**Pseudomonas aeruginosa mifR – MifR [Q9HT62]**

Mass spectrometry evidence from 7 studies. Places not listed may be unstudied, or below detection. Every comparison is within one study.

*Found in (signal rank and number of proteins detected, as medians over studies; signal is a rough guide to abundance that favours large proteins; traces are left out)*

cultured cells (Pseudomonas aeruginosa with Pseudomonas phage phiKZ); rank 1100 of 3300 (1 study)
cultured cells (Pseudomonas aeruginosa with Pseudomonas phage WCHPA-P1); rank 1800 of 3400 (1 study)
cultured cells; rank 2100 of 3500 (6 studies, 1100 to 2800)